Title: SPATA13 (Spermatogenesis-associated protein 13), Homo sapiens [Q96N96]

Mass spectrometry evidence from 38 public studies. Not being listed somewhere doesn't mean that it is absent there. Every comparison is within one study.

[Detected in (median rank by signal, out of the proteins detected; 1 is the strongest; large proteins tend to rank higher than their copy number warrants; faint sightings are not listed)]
  blood neutrophils [#1900 of 4300 (2 studies, 1200 to 2700)]
  T cells [#1900 of 4000 (1 study)]
  frontal cortex [#2300 of 5300 (2 studies, 2100 to 2500)]
  AML blasts [#2400 of 5000 (1 study)]
  memory T cells [#2500 of 5500 (1 study)]
  naive T cells [#2600 of 5400 (1 study)]
  occipital cortex [#2200 of 3800 (1 study)]
  colon organoids [#3200 of 7500 (1 study)]
  iPSC-derived microglia [#3100 of 6700 (2 studies, 2300 to 3900)]
  CD4+CCR6+ T cells [#2800 of 5000 (1 study)]
  parietal cortex [#2400 of 3700 (1 study)]
  synovial fibroblasts [#3300 of 6000 (1 study)]
  CD8+ CAR-T cells [#3700 of 6400 (1 study)]
  CD34+ hematopoietic stem/progenitor cells [#4100 of 7000 (1 study)]
  KBM-7 cells [#4300 of 7500 (1 study)]
  adrenal gland [#4000 of 6300 (1 study)]
  lentoid bodies [#4700 of 8700 (1 study)]
  peripheral blood mononuclear cells [#4000 of 6300 (1 study)]
  A673 cells [#4100 of 6300 (1 study)]
  telencephalic organoids [#4100 of 5900 (1 study)]
  MCF7 cells [#4100 of 6000 (2 studies, 2300 to 6000)]
  HEK293 cells [#5500 of 9200 (3 studies, 2900 to 5800)]
  mobilized peripheral blood CD34+ cells [#5600 of 8300 (1 study)]
  MIA PaCa-2 cells [#5800 of 8600 (1 study)]
  SW1463 cells [#5900 of 8600 (1 study)]

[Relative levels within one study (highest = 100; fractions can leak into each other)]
  TALL-104 cells 100, COG-LL-317 cells 51, CCRF-SB cells 44, P12-ICHIKAWA cells 40, down to MN-60 cells 9

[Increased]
  embryoid bodies vs iPSCs [embryoid bodies differentiated from human hi12 iPSCs vs human hi12 induced pluripotent stem cells]: 1.6x (n=3)
  DMAG-17 (3 days) vs untreated [proliferative early-passage human IMR90 lung fibroblasts]: 2x (n=3)
  CAF-induced MDSC vs immature dendritic cells [monocyte-derived myeloid cells from healthy human blood donors]: quantified only in CAF-induced MDSC (n=3)
  CTCF degradation by IAA (48 h) vs untreated [human SEM B-cell acute lymphoblastic leukemia cells carrying an auxin-inducible degron on CTCF]: 1.4x (n=3)
  4 days vs 0 min of differentiation [human pluripotent stem cells differentiating into cerebral organoids]: 1.5x (n=4)
  8 days vs 0 min of differentiation [human pluripotent stem cells differentiating into cerebral organoids]: 1.7x (n=4)

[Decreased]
  embryoid body differentiation vs undifferentiated stem cells [embryoid bodies differentiated from human HS980 embryonic stem cells vs human HS980 embryonic stem cells]: 1.5x (n=3)
  iPSC 201B7 vs parental dermal fibroblasts [human induced pluripotent stem cells 201B7 vs human dermal fibroblasts HDF1388 in culture]: 12x (n=3)
  STARD7 shRNA knockdown vs control shRNA [human MCF7 breast cancer cells]: 1.6x (n=3)
  48 h after enzymatic dissociation vs undissociated monolayer [human induced pluripotent stem cell-derived retinal pigment epithelium monolayers]: 1.7x (n=3)

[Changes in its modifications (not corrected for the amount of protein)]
  S638 phosphorylation (Q96N96): prostaglandin E2 vs untreated [human primary CD8+ T cells]: 3.5x higher (n=5)
  S638 phosphorylation (Q96N96): 10% serum (10 min) vs untreated [human MIA PaCa-2 cells]: 52x higher (n=4)
  S78 phosphorylation (Q96N96): 4 days vs 0 min of differentiation [human pluripotent stem cells differentiating into cerebral organoids]: 1.5x higher (n=4)
  S78 phosphorylation (Q96N96): 8 days vs 0 min of differentiation [human pluripotent stem cells differentiating into cerebral organoids]: 2x higher (n=4)